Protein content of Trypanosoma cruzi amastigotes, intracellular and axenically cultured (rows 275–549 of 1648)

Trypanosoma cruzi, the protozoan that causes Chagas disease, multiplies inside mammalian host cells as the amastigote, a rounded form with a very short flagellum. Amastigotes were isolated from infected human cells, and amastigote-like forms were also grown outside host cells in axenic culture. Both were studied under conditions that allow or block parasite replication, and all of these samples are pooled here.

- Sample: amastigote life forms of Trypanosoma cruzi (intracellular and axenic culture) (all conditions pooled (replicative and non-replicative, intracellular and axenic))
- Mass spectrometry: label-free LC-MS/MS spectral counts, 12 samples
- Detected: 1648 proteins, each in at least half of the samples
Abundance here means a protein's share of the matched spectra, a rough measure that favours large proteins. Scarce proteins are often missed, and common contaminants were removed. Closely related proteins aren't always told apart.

rank	symbol	description	amount (%)	found in
275	Tc00.1047053508807.10	ATP-dependent Clp protease subunit, heat shock protein 100, putative	0.095	12/12
276	Tc00.1047053508671.20	Carboxypeptidase	0.094	12/12
277	Tc00.1047053510759.120	Reiske iron-sulfur protein, putative	0.094	12/12
278	Q4DB28	Ribosomal protein	0.094	12/12
279	Tc00.1047053503833.50	Uncharacterized protein	0.094	12/12
280	Tc00.1047053510407.80	J domain-containing protein	0.094	12/12
281	Tc00.1047053503855.60	Tetratricopeptide repeat	0.094	12/12
282	Tc00.1047053510777.20	Aspartyl-tRNA synthetase	0.093	12/12
283	Tc00.1047053510187.30	L-tyrosine:2-oxoglutarate aminotransferase	0.093	12/12
284	Tc00.1047053510227.29	Thioredoxin, putative	0.093	12/12
285	Q4DBM0	Mitochondrial RNA binding protein, putative	0.092	12/12
286	Tc00.1047053507639.30	Universal minicircle sequence binding protein (UMSBP)	0.092	9/12
287	Tc00.1047053511807.190	Uncharacterized protein	0.092	12/12
288	Tc00.1047053507927.20	Mitochondrial oligo_U binding protein TBRGG1, putative	0.092	12/12
289	Tc00.1047053503635.59/Tc00.1047053511001.9	Small ribosomal subunit protein eS1A	0.091	12/12
290	Tc00.1047053506977.90	Proteasome regulatory non-ATPase subunit 5, putative	0.09	12/12
291	Tc00.1047053510101.350	Uncharacterized protein	0.09	10/12
292	Q4E0Q3	40S ribosomal protein S5, putative	0.09	12/12
293	Tc00.1047053511181.100	60S ribosomal protein L2, putative	0.09	12/12
294	Tc00.1047053510055.50	FHA domain-containing protein	0.089	12/12
295	Tc00.1047053511109.130	Heterogeneous nuclear ribonucleoprotein H/F, putative	0.089	12/12
296	Tc00.1047053510409.50	Regulatory subunit of protein kinase a-like protein	0.089	12/12
297	Tc00.1047053508777.180	Prefoldin subunit 2, putative	0.088	12/12
298	Q4CW23	Alba domain-containing protein	0.088	12/12
299	Tc00.1047053511727.190	PTBP1-like RNA recognition motif 2 domain-containing protein	0.088	12/12
300	Tc00.1047053506591.20	U-box domain protein, putative	0.088	12/12
301	Q4DK39	40S ribosomal protein S17, putative	0.088	12/12
302	Tc00.1047053511821.179	Flagellar attachment zone protein 1 conserved domain-containing protein	0.088	12/12
303	Tc00.1047053504119.10	Eukaryotic translation initiation factor 5, putative	0.087	12/12
304	Tc00.1047053506835.30	60S ribosomal protein L9, putative	0.087	12/12
305	Tc00.1047053511469.70	Prohibitin	0.087	11/12
306	Tc00.1047053506211.200	Aminopeptidase, putative	0.087	12/12
307	Tc00.1047053507677.50	Uncharacterized protein	0.086	12/12
308	Q4D3W1	Succinate dehydrogenase subunit	0.086	12/12
309	Tc00.1047053510395.10	ATP synthase, alpha chain, mitochondrial, putative	0.086	12/12
310	Tc00.1047053508331.50	tRNA ligase phosphodiesterase domain-containing protein	0.086	12/12
311	Tc00.1047053503617.40	ATPase alpha subunit, putative	0.085	12/12
312	Q4CQ81	60S ribosomal protein L12, putative	0.085	12/12
313	Tc00.1047053511625.50	Obg-like ATPase 1	0.085	12/12
314	Tc00.1047053507709.50	60S ribosomal protein L6, putative	0.085	12/12
315	Tc00.1047053506127.110	Eukaryotic peptide chain release factor subunit 1, putative	0.085	12/12
316	Q4CQM4	ADP-ribosylation factor 1, putative	0.085	12/12
317	Tc00.1047053510241.50	60S ribosomal protein L10, putative	0.084	12/12
318	Tc00.1047053506247.210	ATP synthase delta (OSCP) subunit	0.084	12/12
319	Tc00.1047053511421.200	ARM-like helical domain-containing protein	0.084	11/12
320	Tc00.1047053506831.70	Glutamyl-tRNA synthetase	0.084	12/12
321	Tc00.1047053510525.110	Histone H2A	0.084	12/12
322	Tc00.1047053508989.90	MIF4G domain-containing protein	0.084	12/12
323	Tc00.1047053511801.10	Uncharacterized protein	0.083	12/12
324	Tc00.1047053508707.200	Nucleoside diphosphate kinase	0.083	12/12
325	Tc00.1047053508153.60	Aminopeptidase	0.083	12/12
326	Tc00.1047053503715.10	Splicing factor TSR1, putative	0.083	12/12
327	Tc00.1047053506559.530	Protein phosphatase 2C, putative	0.083	11/12
328	Tc00.1047053508307.150	Uncharacterized protein	0.083	12/12
329	Tc00.1047053506405.149	Ribosomal protein L21E (60S), putative	0.083	12/12
330	Tc00.1047053509775.40	Superoxide dismutase	0.083	10/12
331	Tc00.1047053506945.240	ATP synthase, epsilon chain, putative	0.083	12/12
332	Tc00.1047053510329.60	Rab GDP dissociation inhibitor	0.083	12/12
333	Tc00.1047053511309.30	Hydrolase, alpha/beta fold family, putative	0.083	12/12
334	Tc00.1047053510143.24	Hsc70-interacting protein (Hip), putative	0.082	12/12
335	Tc00.1047053510769.49	40S ribosomal protein S6	0.082	12/12
336	Tc00.1047053508231.20	40S ribosomal protein S12	0.082	12/12
337	Tc00.1047053511047.50	Proteasome regulatory ATPase subunit 2, putative	0.082	12/12
338	Tc00.1047053485683.10	RNA-binding protein 42 (RNA-binding motif protein 42)	0.082	12/12
339	Tc00.1047053503479.30	Adenylate kinase, putative	0.081	10/12
340	Tc00.1047053511145.43	Proteasome subunit alpha type	0.081	12/12
341	Tc00.1047053503555.30	N(1),N(8)-bis(glutathionyl)spermidine reductase	0.081	12/12
342	Tc00.1047053507297.30	Metacaspase, putative	0.081	10/12
343	Tc00.1047053505683.10	Methyltransferase	0.081	12/12
344	Q4CUC7	40S ribosomal protein S7	0.081	12/12
345	Tc00.1047053507763.30	ATPase ASNA1 homolog	0.081	12/12
346	Tc00.1047053508919.140	Eukaryotic translation initiation factor 3 subunit a	0.081	10/12
347	Tc00.1047053506857.90	Proteasome regulatory ATPase subunit 1, putative	0.081	12/12
348	Tc00.1047053509649.30	Proteasome regulatory non-ATPase subunit 8, putative	0.08	12/12
349	Tc00.1047053506825.150	Uncharacterized protein	0.08	9/12
350	Q4CYH8	Histone H2A	0.08	12/12
351	Tc00.1047053511555.80	Ribonucleoside-diphosphate reductase small chain, putative	0.08	12/12
352	Tc00.1047053509671.80	60S ribosomal protein L5, putative	0.079	12/12
353	Q4DKZ4	60S ribosomal protein L18a	0.079	12/12
354	Tc00.1047053508387.30	C2HC/C3H-type domain-containing protein	0.079	9/12
355	Tc00.1047053505989.82	RuvB-like helicase	0.079	12/12
356	Tc00.1047053505843.24	Succinate dehydrogenase, putative	0.079	12/12
357	Q4DEY4	ATP-dependent zinc metallopeptidase, putative	0.079	12/12
358	Tc00.1047053511573.58	Nucleolar protein, putative	0.079	12/12
359	Tc00.1047053510145.20	Cofilin/actin depolymerizing factor, putative	0.079	12/12
360	Tc00.1047053507669.10	Fumarate hydratase	0.079	11/12
361	Tc00.1047053506261.10	Fatty acyl CoA synthetase 2, putative	0.079	12/12
362	Tc00.1047053509247.50	Methionine--tRNA ligase	0.078	12/12
363	Q4D4S1	40S ribosomal protein S9, putative	0.078	12/12
364	Tc00.1047053506777.110	GRIP domain-containing protein	0.078	12/12
365	KYNU	Kynureninase	0.078	11/12
366	Tc00.1047053503819.10	MSP domain-containing protein	0.078	12/12
367	Tc00.1047053511043.30	DnaJ chaperone protein, putative	0.078	12/12
368	Tc00.1047053508355.150	Proteasome regulatory non-ATPase subunit 3, putative	0.077	12/12
369	Tc00.1047053506297.290	Guanine nucleotide-binding protein subunit beta-like protein	0.077	12/12
370	Tc00.1047053508185.10	Enoyl-CoA hydratase, mitochondrial, putative	0.077	12/12
371	Tc00.1047053506885.70	Polyadenylate-binding protein	0.077	12/12
372	Tc00.1047053503887.79	HIT-type domain-containing protein	0.077	12/12
373	Tc00.1047053504213.120	Proteasome subunit alpha type	0.076	12/12
374	Tc00.1047053507993.190	Serine/threonine-protein phosphatase 5	0.076	12/12
375	Tc00.1047053506399.30	Calpain-like cysteine peptidase	0.076	10/12
376	Tc00.1047053506885.200	C3H1-type domain-containing protein	0.076	12/12
377	Tc00.1047053509733.100	Translation elongation factor 1-beta, putative	0.076	12/12
378	Tc00.1047053504069.20	Cytochrome C oxidase subunit VI, putative	0.075	12/12
379	Tc00.1047053506925.110	Uncharacterized protein	0.075	12/12
380	Tc00.1047053509597.20	Carbonic anhydrase-like protein, putative	0.075	12/12
381	Tc00.1047053504043.10	CCR4-NOT transcription complex subunit 3	0.075	12/12
382	Tc00.1047053511727.160	RRM domain-containing protein	0.075	12/12
383	Tc00.1047053510323.40	Heat shock protein 20, putative	0.074	12/12
384	Tc00.1047053506953.49	Glucose-6-phosphate 1-dehydrogenase, putative	0.074	12/12
385	Tc00.1047053509445.39	Glutamate dehydrogenase, putative	0.074	12/12
386	Tc00.1047053506933.60	Mitochondrial RNA binding protein, putative	0.074	12/12
387	Tc00.1047053511071.130	Basal body component, putative	0.074	11/12
388	Tc00.1047053506861.30	40S ribosomal protein L14, putative	0.074	12/12
389	RPL18	Large ribosomal subunit protein eL18	0.074	12/12
390	Tc00.1047053508647.200	Triosephosphate isomerase	0.074	12/12
391	Tc00.1047053510525.40	Uncharacterized protein	0.073	12/12
392	Tc00.1047053506247.230	Prolyl endopeptidase	0.073	12/12
393	Tc00.1047053508321.40	Tripartite attachment complex protein 102	0.073	9/12
394	Tc00.1047053509167.100	Valyl-tRNA synthetase	0.073	12/12
395	Tc00.1047053503715.30	Small GTP-binding protein Rab1, putative	0.073	12/12
396	Tc00.1047053506605.120	Thioredoxin domain-containing protein	0.073	12/12
397	Tc00.1047053507993.260	Glucosidase II subunit alpha	0.073	12/12
398	Tc00.1047053506227.150	Protein kinase A regulatory subunit, putative	0.073	10/12
399	Tc00.1047053511871.90	Flagellar attachment zone protein 1 conserved domain-containing protein	0.072	11/12
400	Tc00.1047053508207.110	60S ribosomal protein L7, putative	0.072	12/12
401	Tc00.1047053509875.120	Trans-sialidase, putative	0.072	11/12
402	Tc00.1047053458015.10	VHS domain-containing protein	0.072	12/12
403	Tc00.1047053506247.220	Histidine ammonia-lyase	0.072	9/12
404	Tc00.1047053510171.10	Trans-sialidase, putative	0.072	12/12
405	Tc00.1047053506359.60	UTP--glucose-1-phosphate uridylyltransferase	0.072	12/12
406	Q4CXJ7	Adenylosuccinate lyase	0.072	11/12
407	Tc00.1047053507537.30	Cysteinyl-tRNA synthetase	0.072	12/12
408	Tc00.1047053511287.49	9,11-endoperoxide prostaglandin H2 reductase	0.071	12/12
409	Tc00.1047053511391.180	Golgi/lysosome glycoprotein, putative	0.071	12/12
410	Tc00.1047053504109.90	Ubiquitin carboxyl-terminal hydrolase	0.071	11/12
411	Tc00.1047053506177.20	Lectin, putative	0.071	12/12
412	Q4CZ27	RNA-binding protein RGGm, putative	0.071	12/12
413	Tc00.1047053509797.40	Isoleucyl-tRNA synthetase	0.071	12/12
414	Tc00.1047053510855.40	Proteasome regulatory non-ATPase subunit, putative	0.07	12/12
415	Tc00.1047053506739.50	Heat shock protein HslVU, ATPase subunit HslU, putative	0.07	12/12
416	Tc00.1047053507925.40	Pyridoxal kinase	0.07	12/12
417	Q4DY30	RNA-binding protein, putative	0.07	12/12
418	Tc00.1047053508971.30	Lysine--tRNA ligase	0.07	12/12
419	Tc00.1047053508319.30	LETM1 domain-containing protein	0.07	11/12
420	Tc00.1047053511633.79	Microtubule-associated protein, putative	0.07	7/12
421	Tc00.1047053506755.20	Paraflagellar rod component, putative	0.07	10/12
422	Tc00.1047053506563.200	Calpain cysteine peptidase, putative	0.07	12/12
423	Tc00.1047053506221.50	Coatomer subunit epsilon	0.07	12/12
424	Q4CYV9	CS domain-containing protein	0.069	12/12
425	Tc00.1047053506297.350	S-phase kinase-associated protein, putative	0.069	12/12
426	Tc00.1047053507993.140	RNA-binding protein, putative	0.069	12/12
427	Tc00.1047053510647.30	Tryptophanyl-tRNA synthetase	0.069	12/12
428	Tc00.1047053506795.20	Uncharacterized protein	0.069	10/12
429	Tc00.1047053508271.10	Phenylalanyl-tRNA synthetase beta subunit	0.069	12/12
430	Tc00.1047053509777.130	Endo/exonuclease/phosphatase domain-containing protein	0.068	11/12
431	Q4CUY3	Peptidyl-prolyl cis-trans isomerase	0.068	12/12
432	Tc00.1047053509733.130	Cilia- and flagella-associated protein 36	0.068	12/12
433	Tc00.1047053506563.30	Coatomer subunit beta	0.068	11/12
434	Tc00.1047053511871.30	Fe2OG dioxygenase domain-containing protein	0.068	12/12
435	Tc00.1047053507811.60	Vesicle-associated membrane protein, putative	0.067	12/12
436	Tc00.1047053511215.70	Kinesin, putative	0.067	9/12
437	Tc00.1047053504147.200	Proteasome regulatory ATPase subunit, putative	0.067	12/12
438	Tc00.1047053511217.200	Tyrosyl or methionyl-tRNA synthetase, putative	0.067	12/12
439	Tc00.1047053506211.240	Clathrin light chain	0.067	9/12
440	Tc00.1047053511145.60	ATP synthase F1 subunit gamma protein, putative	0.067	12/12
441	Tc00.1047053506605.59	Adenosine 5'-monophosphoramidase, putative	0.066	12/12
442	Tc00.1047053510285.60	2-methoxy-6-polyprenyl-1,4-benzoquinol methylase, mitochondrial	0.066	11/12
443	Tc00.1047053504045.110	Imidazolonepropionate hydrolase	0.066	12/12
444	Tc00.1047053506795.44	Multifunctional fusion protein	0.066	12/12
445	Tc00.1047053508347.159	Mitotubule-associated protein Gb4, putative	0.066	9/12
446	Tc00.1047053508355.320	Arginyl-tRNA synthetase	0.066	12/12
447	Tc00.1047053504109.160	Electron transfer flavoprotein subunit beta	0.066	12/12
448	Tc00.1047053511585.70	Heat shock protein 70 (HSP70), putative	0.066	12/12
449	Tc00.1047053506479.39	Serine/threonine protein phosphatase 2A regulatory subunit, putative	0.066	12/12
450	Tc00.1047053510101.30	60S ribosomal protein L28, putative	0.066	12/12
451	Tc00.1047053508277.150	Proliferating cell nuclear antigen	0.066	12/12
452	Tc00.1047053508805.20	ARMET C-terminal domain-containing protein	0.065	12/12
453	Tc00.1047053506563.100	Nucleosome assembly protein	0.065	12/12
454	Tc00.1047053507105.60	Uncharacterized protein	0.065	11/12
455	Tc00.1047053510431.250	Phosphoribosylpyrophosphate synthetase, putative	0.065	12/12
456	Tc00.1047053511807.290	SEP domain-containing protein	0.065	12/12
457	Tc00.1047053508897.110	Peptidylprolyl isomerase	0.065	12/12
458	Tc00.1047053508441.10	NUP-1 protein, putative	0.064	12/12
459	Tc00.1047053510351.90	Dihydrolipoamide acetyltransferase component of pyruvate dehydrogenase complex	0.064	12/12
460	Tc00.1047053506831.40	3-hydroxy-3-methylglutaryl coenzyme A reductase	0.064	12/12
461	Tc00.1047053507611.310	Eukaryotic translation initiation factor 3 subunit 8, putative	0.064	12/12
462	Tc00.1047053505983.20	Nucleosome assembly protein-like protein, putative	0.064	12/12
463	Tc00.1047053503865.50	Ankyrin, putative	0.064	12/12
464	Q4CRX2	Clathrin coat assembly protein, putative	0.064	12/12
465	Tc00.1047053506289.80	Ras-related protein Rab	0.064	12/12
466	Tc00.1047053504575.15	Ubiquinol-cytochrome-C-reductase, putative	0.064	12/12
467	Tc00.1047053509805.210	Uncharacterized protein	0.064	9/12
468	Tc00.1047053510877.60	RuvB-like helicase	0.064	12/12
469	Tc00.1047053506265.130	Uncharacterized protein	0.063	12/12
470	Tc00.1047053511531.50	Glucosamine-6-phosphate isomerase	0.063	12/12
471	Q4DYJ7	Protein kinase, putative	0.063	12/12
472	Tc00.1047053510187.270	COP-coated vesicle membrane protein erv25, putative	0.063	12/12
473	Tc00.1047053507963.79	Nucleosome assembly protein, putative	0.063	12/12
474	Tc00.1047053504125.60	Kinesin-like protein	0.063	12/12
475	Tc00.1047053510761.14	60S ribosomal protein L26, putative	0.062	12/12
476	Tc00.1047053511229.110	Diadenosine tetraphosphate synthetase	0.062	12/12
477	Tc00.1047053508277.160	Glutamine--tRNA ligase	0.062	12/12
478	Tc00.1047053511217.140	Coatomer subunit delta	0.062	11/12
479	Tc00.1047053506883.69	c-Myc-binding protein	0.062	12/12
480	Q4DIZ5	Fibrillarin, putative	0.062	11/12
481	Tc00.1047053506925.70	Epsin, putative	0.062	12/12
482	Q4DT66	ADP-ribosylation factor-like protein, putative	0.062	12/12
483	Tc00.1047053508153.730	Elongation initiation factor 2 alpha subunit, putative	0.062	12/12
484	Tc00.1047053506625.240	GRAM domain-containing protein	0.062	12/12
485	Tc00.1047053508717.20	NADH dehydrogenase, putative	0.062	12/12
486	Tc00.1047053509961.30	tRNA ligase phosphodiesterase domain-containing protein	0.062	10/12
487	Tc00.1047053509205.30	Eukaryotic translation initiation factor 3 subunit E	0.062	12/12
488	Tc00.1047053506857.20	Pyrroline-5-carboxylate reductase	0.061	12/12
489	Tc00.1047053511465.10	Proteasome activator protein PA26, putative	0.061	11/12
490	Tc00.1047053506933.20	Ribonucleoside-diphosphate reductase	0.061	12/12
491	Q4D916	40S ribosomal protein S16, putative	0.061	12/12
492	Tc00.1047053506221.70	Uncharacterized protein	0.061	11/12
493	Tc00.1047053510823.70	60S acidic ribosomal protein, putative	0.061	12/12
494	Tc00.1047053511435.40	Uncharacterized protein	0.061	10/12
495	Tc00.1047053506885.350	Proteasome subunit alpha type	0.061	12/12
496	Q4CXF1	Kinetoplast DNA-associated protein, putative	0.061	12/12
497	Tc00.1047053511143.12	TRAF3-interacting protein 1	0.06	12/12
498	Tc00.1047053504069.10	Proteasome subunit alpha type	0.06	12/12
499	Tc00.1047053506163.50	Sacchrp_dh_NADP domain-containing protein	0.06	10/12
500	Tc00.1047053508197.10	60S ribosomal protein L11, putative	0.06	12/12
501	Tc00.1047053507923.10	L-threonine 3-dehydrogenase, putative	0.06	12/12
502	Tc00.1047053510105.240	Short chain 3-hydroxyacyl-coa dehydrogenase, putative	0.059	12/12
503	Tc00.1047053507641.60	Aldehyde dehydrogenase, putative	0.059	12/12
504	Tc00.1047053508357.100	Serine-threonine kinase receptor-associated protein	0.059	12/12
505	Tc00.1047053511277.170	ATP-dependent zinc metallopeptidase, putative	0.059	12/12
506	Tc00.1047053507831.110	Pumilio/PUF RNA binding protein 2, putative	0.059	9/12
507	Tc00.1047053508083.10	Present in the outer mitochondrial membrane proteome 10	0.058	12/12
508	Tc00.1047053507711.200	Uncharacterized protein	0.058	12/12
509	Tc00.1047053507777.20	Uncharacterized protein	0.058	12/12
510	Tc00.1047053508461.290	4E-interacting protein	0.058	12/12
511	Tc00.1047053511429.30	Treble clef zinc finger domain-containing protein	0.058	12/12
512	Tc00.1047053507529.50	Ankyrin_rpt-contain_dom domain-containing protein	0.058	12/12
513	Tc00.1047053507629.20	Uncharacterized protein	0.058	12/12
514	Tc00.1047053511367.70	Dihydrolipoamide acetyltransferase, putative	0.058	12/12
515	Tc00.1047053508823.70	P27 protein	0.058	12/12
516	Tc00.1047053506795.90	CSD domain-containing protein	0.058	12/12
517	Tc00.1047053408437.20	Uncharacterized protein	0.058	12/12
518	Tc00.1047053510759.80	Uncharacterized protein	0.057	12/12
519	Tc00.1047053510105.230	Glyceraldehyde-3-phosphate dehydrogenase	0.057	12/12
520	Tc00.1047053508323.20	Intraflagellar transport protein-like protein	0.057	12/12
521	Tc00.1047053506235.20	RESC1/2 CYTH-like domain-containing protein	0.057	12/12
522	Q4DY24	Elongation factor TU, putative	0.057	9/12
523	Tc00.1047053510837.20	Glutamamyl carboxypeptidase, putative	0.057	12/12
524	Tc00.1047053510743.100	Chaperone DnaJ protein, putative	0.057	11/12
525	Tc00.1047053510749.30	Phosphoinositide-binding protein, putative	0.057	12/12
526	Q4CVX1	60S ribosomal protein L13a, putative	0.057	12/12
527	Tc00.1047053506885.280	NIMA-related kinase, putative	0.057	10/12
528	Tc00.1047053509651.10	Uncharacterized protein	0.057	11/12
529	Tc00.1047053510797.30	EF-hand domain-containing family member C2	0.057	9/12
530	Tc00.1047053503613.20	Proteasome subunit alpha type	0.057	12/12
531	Tc00.1047053507907.50	Kinesin	0.057	12/12
532	Q4CP97	Paraflagellar rod component	0.057	12/12
533	Tc00.1047053511573.40	Mitogen-activated protein kinase, putative	0.057	11/12
534	Tc00.1047053510901.60	Replication protein A subunit	0.056	12/12
535	Tc00.1047053506211.70	RNA-binding protein, putative	0.056	12/12
536	Tc00.1047053509911.74	Uncharacterized protein	0.056	12/12
537	Tc00.1047053511589.250	Uncharacterized protein	0.056	12/12
538	Tc00.1047053506829.100	Fatty acyl CoA syntetase 1, putative	0.056	12/12
539	Tc00.1047053504105.150	Importin beta-1 subunit, putative	0.056	12/12
540	Tc00.1047053511529.80	Kinetoplast DNA-associated protein, putative	0.056	12/12
541	Tc00.1047053509203.40	Glycosomal membrane protein, putative	0.056	12/12
542	Tc00.1047053511491.100	Phosphatase 2C, putative	0.056	12/12
543	Tc00.1047053507883.80	Adenylate kinase, putative	0.056	12/12
544	Tc00.1047053506367.30	DUF953 domain-containing protein	0.055	12/12
545	Tc00.1047053510257.10	PDZ domain-containing protein	0.055	11/12
546	Tc00.1047053509149.40	60S ribosomal protein L19, putative	0.055	12/12
547	Tc00.1047053510187.480	Phosphomannomutase	0.055	12/12
548	Tc00.1047053507993.80	Protein kinase, putative	0.055	12/12
549	Tc00.1047053503897.70	Uncharacterized protein	0.055	9/12